Title: SCRN2 – Secernin-2, Sus scrofa

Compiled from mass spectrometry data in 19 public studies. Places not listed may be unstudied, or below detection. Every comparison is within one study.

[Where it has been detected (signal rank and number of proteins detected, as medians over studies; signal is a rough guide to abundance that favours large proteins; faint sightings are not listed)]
- kidney: rank 690 of 3300 (1 study)
- fermented sausage (Sus scrofa with Lactococcus lactis): rank 640 of 1900 (1 study)
- granulosa cells: rank 960 of 4300 (1 study)
- liver: rank 1500 of 5600 (1 study)
- pancreas: rank 1800 of 6500 (2 studies, 1700 to 1800)
- endometrium: rank 1900 of 5100 (1 study)
- pancreatic ductal organoids: rank 2800 of 8300 (1 study)
- pituitary gland: rank 2500 of 6400 (1 study)
- lung: rank 2100 of 4200 (2 studies, 1500 to 2800)
- skeletal muscle: rank 1900 of 3000 (1 study)
- caudate nucleus: rank 2500 of 5100 (1 study)
- cerebral cortex: rank 2500 of 4600 (1 study)
- longissimus dorsi muscle: rank 2700 of 5100 (1 study)
- lung: rank 2700 of 4600 (1 study)
- left atrium: rank 2900 of 5200 (1 study)
- duodenum: rank 2400 of 3500 (1 study)
- heart left ventricle: rank 2400 of 3500 (1 study)
- right atrium: rank 3100 of 5200 (1 study)

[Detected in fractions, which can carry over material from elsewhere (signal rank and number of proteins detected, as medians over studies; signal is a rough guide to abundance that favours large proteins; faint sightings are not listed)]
- kidney, cytosol: rank 340 of 1600 (1 study)

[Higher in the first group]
- 6 months vs 0 months old, large-body Lijiang pigs, in longissimus dorsi muscle of large-body Lijiang pigs: 3.8-fold (n=3)
- 6 months vs 0 months old, small-body Lijiang pigs, in longissimus dorsi muscle of small-body Lijiang pigs: 1.6-fold (n=3)

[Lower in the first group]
- Duchenne muscular dystrophy model (DMD exon 52 deletion) vs wild type, in skeletal muscle (tibialis cranialis) of 3.5-month-old pigs: 2.2-fold (n=3)